# PF3D7_1456700, Armadillo repeat protein in Plasmodium falciparum [Q8IKR2]

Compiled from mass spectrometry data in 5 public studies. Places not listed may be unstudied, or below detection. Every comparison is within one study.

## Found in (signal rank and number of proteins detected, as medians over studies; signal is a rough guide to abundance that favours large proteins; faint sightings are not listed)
- cultured cells; #920 of 3800 (2 studies, 580 to 1200)
- asexual blood stage (Plasmodium falciparum with Homo sapiens); #1200 of 5900 (1 study)
- stage V gametocytes; #750 of 2300 (1 study)
- gametocytes; #1300 of 4300 (1 study)
- cultured cells (Plasmodium falciparum with Homo sapiens); #1000 of 2600 (1 study)